## Putative hydrolase, haloacid dehalogenase-like hydrolase (BT_4699) in Bacteroides thetaiotaomicron

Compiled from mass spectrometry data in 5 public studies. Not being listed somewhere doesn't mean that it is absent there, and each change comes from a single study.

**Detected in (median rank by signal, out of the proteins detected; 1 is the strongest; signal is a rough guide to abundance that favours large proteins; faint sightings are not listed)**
cultured cells (Bacteroides thetaiotaomicron with Agathobacter rectalis)	#420 of 2000 (1 study)
cultured cells	#440 of 1900 (4 studies, 320 to 690)

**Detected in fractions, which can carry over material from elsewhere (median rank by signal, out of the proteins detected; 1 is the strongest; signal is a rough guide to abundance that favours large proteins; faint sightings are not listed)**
cultured cells, membranes	#260 of 3200 (1 study)

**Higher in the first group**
BT1221 (G6PDH) deletion vs wild type — whole cells of Bacteroides thetaiotaomicron VPI-5482 — 2x (n=6)
rokA (glucokinase) deletion vs wild type — whole cells of Bacteroides thetaiotaomicron VPI-5482 — 1.7x (n=5)
rokA deletion in ppGpp0 background vs ppGpp0 alone — whole cells of Bacteroides thetaiotaomicron VPI-5482 — 1.8x (n=6)

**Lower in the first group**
egg-white protein vs glucose as sole carbon source — Bacteroides thetaiotaomicron VPI-5482 cultures in minimal medium — 1.6x (n=3)
soy protein vs glucose as sole carbon source — Bacteroides thetaiotaomicron VPI-5482 cultures in minimal medium — 1.6x (n=3)